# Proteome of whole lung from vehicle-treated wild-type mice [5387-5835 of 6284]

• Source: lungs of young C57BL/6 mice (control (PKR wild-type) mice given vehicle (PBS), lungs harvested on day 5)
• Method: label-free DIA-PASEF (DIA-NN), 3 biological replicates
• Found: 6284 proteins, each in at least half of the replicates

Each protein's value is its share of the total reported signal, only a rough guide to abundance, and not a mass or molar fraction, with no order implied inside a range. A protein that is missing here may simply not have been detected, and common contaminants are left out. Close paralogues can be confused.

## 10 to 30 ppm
• 9330159F19Rik
• 9930111J21Rik1
• A1bg
• Aars2
• Aass
• Abcb7
• Abcd1
• Abhd6
• Abi2
• Abl2
• Ablim2
• Acoxl
• Actr5
• Adamtsl4
• Adcy5
• Ado
• Adprm
• Afg2b
• Agpat1
• Akr1c6
• Alas1
• Ambp
• Ankrd49
• Ap3m1
• Ap5z1
• Aplf
• Apob
• Arhgap10
• Arhgap12
• Arhgap42
• Arhgef10
• Ascc1
• Ascc3
• Asrgl1
• Atat1
• Atf7ip
• Atm
• Atp11c
• Atp6ap2
• Atp7a
• Azi2
• Bbox1
• Bbs2
• Bcap29
• Bcar3
• Bche
• Bnip2
• Brd2
• Brd7
• C1qtnf5
• C1ra
• C2cd2l
• Card10
• Casc3
• Casp12
• Ccdc134
• Ccdc186
• Ccdc88b
• Ccdc92
• Cd81
• Cdc123
• Cdk12
• Cdk16
• Cdk18
• Cdk9
• Cep162
• Cep192
• Ces1b
• Ces1e
• Cfap251
• Champ1
• Chd8
• Chst14
• Ciao2b
• Ciao3
• Cldn3
• Clec16a
• Clstn1
• Cmip
• Cnksr1
• Cnot11
• Cnpy3
• Cog3
• Commd10
• Commd7
• Copz2
• Coq4
• Coro2a
• Cox20
• Cracr2b
• Crbn
• Crlf2
• Cstdc5
• Ctcf
• Ctsg
• Ctsl
• Ctu1
• Cybb
• Cyp1a1
• Cyp27a1
• Cyp51a1
• Cyth2
• D17h6s53e
• D2hgdh
• D7h11orf16
• Daam2
• Dctpp1
• Ddx56
• Def6
• Dennd2a
• Dffb
• Dhrsx
• Dicer1
• Dido1
• Dip2a
• Dipk2a
• Dis3l
• Dlc1
• Dmxl2
• Dnah11
• Dnah6
• Dnmbp
• Dnph1
• Dnttip1
• Dop1a
• Dym
• Dynlt4
• Ecscr
• Ehbp1
• Ehmt1
• Eif4enif1
• Elp5
• Emb
• Enkd1
• Enpp1
• Ep400
• Ergic2
• Evi5l
• Exog
• F5
• Fads1
• Fat1
• Fbp1
• Fbxw11
• Fbxw2
• Fhip1b
• Fkbpl
• Flrt2
• Frmd4b
• Gas2l1
• Gnaz
• Gnl2
• Gnl3l
• Golm1
• Gpc6
• Gpn1
• Gpx7
• Gramd4
• Grb10
• Gtf2f1
• Hars2
• Haus6
• Heatr6
• Hectd4
• Helz
• Hgh1
• Hltf
• Hsdl1
• Hspb8
• Hycc2
• Ifi211
• Ift20
• Ift57
• Igf1r
• Ighmbp2
• Igsf8
• Ints2
• Ipo11
• Ipo8
• Irf9
• Itfg1
• Itpr2
• Kcnab2
• Kdm2a
• Kiaa0513
• Kiaa2013
• Klf12
• Kpna1
• Lamtor2
• Lca5
• Lig4
• Lmf1
• Lmf2
• Lpar1
• Lpcat3
• Lrp5
• Lrrc41
• Lrrk1
• Lrsam1
• Lsr
• Lyst
• Mad2l1bp
• Malt1
• Man1c1
• Map3k5
• Map3k7
• Mau2
• Mblac2
• Mcmbp
• Med12
• Med9
• Mepce
• Mettl13
• Mgam
• Mgat2
• Mib2
• Mien1
• Mki67
• Mknk1
• Morc3
• Morf4l1
• Mphosph10
• Mphosph8
• Mras
• Mrpl24
• Mrps15
• Mrps2
• Mrps30
• Mthfd2l
• Mtif2
• Mtss1
• Myo10
• Naa10
• Naa20
• Naa30
• Naa35
• Nbeal2
• Ncapg
• Ncoa1
• Ncoa2
• Ncs1
• Ndrg3
• Ndufa6
• Nedd9
• Nefl
• Nek1
• Nfat5
• Nin
• Noc2l
• Nol6
• Nop14
• Nos1ap
• Nphp1
• Nradd
• Nrm
• Nsd3
• Nsmaf
• Nudt10/Nudt11
• Nvl
• Obscn
• Ociad2
• Odad2
• Odr4
• Opa3
• P3h1
• P3h4
• Pak1ip1
• Pan3
• Parp2
• Patl1
• Pbld2
• Pcbp3
• Pcdh17
• Pcp4l1
• Pde4dip
• Pdpk1
• Pes1
• Pex11b
• Pex14
• Pfkfb3
• Pigg
• Pigt
• Pik3c3
• Pik3r2
• Pkn3
• Pla2g4a
• Pla2r1
• Plekhg1
• Plekhg2
• Plekhm1
• Plekho1
• Plgrkt
• Plrg1
• Plxna2
• Plxnc1
• Poglut2
• Pola1
• Ppig
• Prkab2
• Prkce
• Prkg2
• Psen1
• Ptcd1
• Ptpmt1
• Ptpn3
• Pus10
• Q5EBG8 (Uncharacterized protein C1orf50 homolog)
• Q91WD4 (UPF0415 protein C7orf25 homolog)
• Q922M7 (Ashwin)
• Qrich1
• Qtrt1
• R3hdm1
• Rab22a
• Rab27b
• Rab44
• Rabepk
• Rabl2
• Rapgef4
• Rasa4
• Rbm33
• Rc3h1
• Rcbtb2
• Rcor3
• Rdh14
• Rerg
• Rfc1
• Rfx5
• Rhbdf1
• Rin2
• Riok3
• Rmnd5a
• Rnaseh2a
• Rnaseh2b
• Rpgrip1l
• Rrm2b
• Rrp12
• Rrp7a
• Rsbn1l
• Runx1
• Rxra
• Sap130
• Sbspon
• Scai
• Scn3b
• Sco1
• Sco2
• Scyl3
• Sec11c
• Sema3e
• Sema6a
• Sephs2
• Septin6
• Sergef
• Serpinb8
• Sfxn5
• Sgca
• Sgsm3
• Sh3rf2
• Sidt2
• Sin3b
• Sirt3
• Slc16a1
• Slc26a2
• Slc27a3
• Slc30a9
• Slc38a10
• Slc8a1
• Smpd1
• Smyd1
• Snrnp35
• Spag1
• Spag16
• Spcs1
• Spen
• Spice1
• Spns1
• Srrm1
• Ssbp1
• St14
• Stap2
• Stim2
• Stk26
• Szt2
• Tanc2
• Tango6
• Taok2
• Tbc1d23
• Tbx4
• Tcf20
• Tex10
• Tex264
• Thap12
• Tkfc
• Tmem254
• Tmem41a
• Tmppe
• Tnip2
• Tnrc6b
• Tor4a
• Traf5
• Tram1
• Trappc2
• Trim35
• Trio
• Trmt1l
• Trp53i11
• Ttc9
• Ttf2
• Tubb1
• Tubgcp4
• Tut7
• Txnrd3
• Ubac2
• Ubl7
• Ubxn10
• Unc93b1
• Upk1b
• Usb1
• Use1
• Usp13
• Utp6
• Vars2
• Vav2
• Vill
• Wdr12
• Wdr20
• Wdr45
• Wdr74
• Wdr75
• Wdr76
• Wrap53
• Wwtr1
• Zc3h14
• Zmym3
• Zmynd11
• Znf280d
• Znf638
• Zng1

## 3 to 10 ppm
• Abhd10
• Brap
• Ccdc33
• Cpne8
• Evi5
• Fzd7
• Gpx8
• Med17
• Pigk
• Sfr1
• Tbc1d24